# Gallus gallus HEPH, Uncharacterized protein

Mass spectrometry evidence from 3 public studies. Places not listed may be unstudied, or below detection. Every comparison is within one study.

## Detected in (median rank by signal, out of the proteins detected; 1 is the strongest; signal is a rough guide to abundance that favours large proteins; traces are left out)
- DT40 cells  rank 3500 of 6100 (1 study)
- bursa of Fabricius (Gallus gallus with Reticuloendotheliosis virus)  rank 3500 of 5600 (1 study)

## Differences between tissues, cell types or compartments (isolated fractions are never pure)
- migrasomes (collagen) vs cell body — Gallus gallus embryo cells — 1.6× higher (n=3)